**Venom proteome of the zebra spitting cobra (Naja nigricincta)**

Venom pooled from several zebra spitting cobras was bought commercially in freeze-dried form, digested with trypsin and analysed by label-free LC-MS/MS. Peptides were matched against all snake protein sequences in UniProt. Few sequences exist for this species, so many proteins carry the names of close homologues from other cobras.

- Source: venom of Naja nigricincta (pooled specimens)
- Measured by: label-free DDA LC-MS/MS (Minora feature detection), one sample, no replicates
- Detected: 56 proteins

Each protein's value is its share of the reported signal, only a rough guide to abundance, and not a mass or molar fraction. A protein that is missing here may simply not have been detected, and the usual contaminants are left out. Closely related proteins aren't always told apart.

| gene or accession | protein | abundance (%) |
| --- | --- | --- |
| P01456 | Cytotoxin 1 | 26 |
| P01468 | Cytotoxin 1 | 20 |
| P01469 | Cytotoxin 2 | 12 |
| P01452 | Cytotoxin 4 | 9.7 |
| P00603 | Basic phospholipase A2 CM-II | 8.8 |
| P00605 | Phospholipase A2 'basic' | 7.7 |
| P14556 | Basic phospholipase A2 nigexine | 5.7 |
| P01470 | Cytotoxin 3 | 3.6 |
| P25517 | Cytotoxin 5 | 1 |
| P01400 | Weak toxin S4C11 | 0.64 |
| P61899 | Venom nerve growth factor | 0.62 |
| P85520 | Oxiana weak toxin | 0.58 |
| P01426 | Short neurotoxin 1 | 0.39 |
| P07525 | Cytotoxin 5 | 0.39 |
| Q5YF89 | Venom nerve growth factor 2 | 0.35 |
| Q9PVK7 | Zinc metalloproteinase-disintegrin-like cobrin | 0.31 |
| P0DQQ1 | Long neurotoxin Tx-NM2 | 0.25 |
| P0DSN1 | Naniproin | 0.2 |
| Q7T1K6 | Cysteine-rich venom protein natrin-1 | 0.16 |
| P01399 | Weak toxin CM-13b | 0.15 |
| A0A8C6X9A7 | Endonuclease domain-containing 1 protein | 0.15 |
| P0DL15 | Cysteine-rich venom protein annuliferin-b | 0.13 |
| A0A8C6Y1Y2 | ShKT domain-containing protein | 0.13 |
| A0A8C6V9N4 | L-amino-acid oxidase | 0.048 |
| Q10749 | Snake venom metalloproteinase-disintegrin-like mocarhagin | 0.047 |
| P01415 | Weak toxin CM-2 | 0.044 |
| A0A2D0TC04 | Venom phosphodiesterase | 0.029 |
| A0A2I4HXH5 | Snake venom 5'-nucleotidase | 0.027 |
| P00602 | Acidic phospholipase A2 CM-I | 0.02 |
| A0A8C6XIZ9 | Uncharacterized protein | 0.016 |
| D5LMJ3 | Zinc metalloproteinase-disintegrin-like atrase-A | 0.016 |
| P83345 | Cytotoxin sagitoxin | 0.016 |
| Q91132 | Cobra venom factor | 0.015 |
| Q92084 | Neutral phospholipase A2 muscarinic inhibitor | 0.01 |
| D3TTC1 | Zinc metalloproteinase-disintegrin-like kaouthiagin-like | 0.0088 |
| P01455 | Cytotoxin 1 | 0.0072 |
| TNFRSF11B | TNF receptor superfamily member 11b | 0.007 |
| A0A8C7E4F1 | Uncharacterized protein | 0.0061 |
| A0A8C6XIQ9 | Uncharacterized protein | 0.0041 |
| A0A8C6XYH4 | Glutathione peroxidase | 0.0037 |
| A0A8C6YFU2 | C-type lectin domain-containing protein | 0.0034 |
| A0A8C7DVT3 | 5'-nucleotidase | 0.0027 |
| A0A8C6X8U0 | Albumin domain-containing protein | 0.0018 |
| CBLIF | Cobalamin binding intrinsic factor | 0.00092 |
| PLBD1 | Phospholipase B domain containing 1 | 0.00065 |
| A0A8C6X343 | UPAR/Ly6 domain-containing protein | 0.00052 |
| Q9YGJ6 | Alpha-neurotoxin NTX-1 | 0.00049 |
| A0A8C6Y6B8 | Peptidase S1 domain-containing protein | 0.00042 |
| DNASE2 | Deoxyribonuclease 2, lysosomal | 0.00037 |
| A0A8C7E4H5 | Complement C3 | 0.00035 |
| A0A8C7DXB0 | Complement C3 | 0.00023 |
| IGHM | Immunoglobulin heavy constant mu | 0.0002 |
| PKM | Pyruvate kinase M1/2 | 0.00013 |
| P86540 | Cytotoxin 8 | 0.000095 |
| C3 | Complement C3 | 0.000087 |
| P80245 | Cytotoxin 6 | 0.000078 |

Three-finger cytotoxins lead the list, followed by basic phospholipase A2s such as nigexine and CM-II, a pairing typical of the tissue-damaging venoms of African spitting cobras. Short and long neurotoxins are only minor components. Because identification relies on sequences from related species, closely similar isoforms may be assigned to the wrong entry, and metalloproteinases are probably underestimated given gaps in the database.